Title: Gallus gallus SCP2 – Sterol carrier protein 2

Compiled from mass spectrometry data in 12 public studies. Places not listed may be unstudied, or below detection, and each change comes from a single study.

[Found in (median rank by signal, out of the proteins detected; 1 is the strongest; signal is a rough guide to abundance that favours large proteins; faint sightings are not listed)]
- liver | #160 of 3300 (2 studies, 140 to 180)
- bursa of Fabricius (Gallus gallus with Reticuloendotheliosis virus) | #350 of 5600 (1 study)
- chondrogenic micromass culture | #400 of 5900 (1 study)
- midbrain | #620 of 5800 (1 study)
- embryonic fibroblasts | #440 of 2300 (1 study)
- brain | #930 of 6300 (1 study)
- DT40 cells | #860 of 5100 (2 studies, 350 to 1400)
- DF-1 cells (Gallus gallus with Infectious bursal disease virus) | #900 of 2900 (1 study)
- upper beak epithelium | #660 of 1500 (1 study)
- DF-1 cells | #1100 of 2800 (1 study)
- egg tooth | #920 of 1400 (1 study)

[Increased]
- day 15 vs day 1 of chondrogenic culture [chondrogenic micromass cultures from chicken embryonic limb bud chondroprogenitor cells]: 1.7× (n=3)
- day 6 vs day 1 of chondrogenic culture [chondrogenic micromass cultures from chicken embryonic limb bud chondroprogenitor cells]: 1.6× (n=3)

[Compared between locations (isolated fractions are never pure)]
- migrasomes (trypsin) vs cell body [Gallus gallus embryo cells]: 1.6× higher (n=2)